**Drosophila melanogaster Rab4, Small monomeric GTPase**

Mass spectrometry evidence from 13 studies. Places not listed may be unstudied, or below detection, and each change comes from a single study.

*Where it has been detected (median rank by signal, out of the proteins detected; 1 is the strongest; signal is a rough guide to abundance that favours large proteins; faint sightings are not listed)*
- larva  rank 1100 of 5100 (2 studies, 340 to 1900)
- male accessory gland  rank 1100 of 1600 (1 study)
- S2R+ cells  rank 1800 of 4200 (1 study)
- prepupa  rank 2700 of 6900 (1 study)
- whole body  rank 2300 of 4900 (2 studies, 1800 to 2900)
- head  rank 2800 of 5300 (3 studies, 2300 to 3200)
- testis  rank 3700 of 5700 (1 study)

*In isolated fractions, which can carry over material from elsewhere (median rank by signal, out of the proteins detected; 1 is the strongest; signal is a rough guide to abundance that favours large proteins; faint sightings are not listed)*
- S2 cells, lipid droplets  rank 850 of 4100 (1 study)
- Kc167 cells, nucleus  rank 930 of 3600 (1 study)

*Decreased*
- P. entomophila infection (16 h) vs uninfected — dissected guts of adult male Drosophila melanogaster — 1.7x (n=5)
- P. entomophila infection (16 h) vs uninfected — dissected guts of adult female Drosophila melanogaster — 2.1x (n=5)

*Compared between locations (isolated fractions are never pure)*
- jump muscle vs flight muscle — Drosophila melanogaster — 1.6x lower (n=2)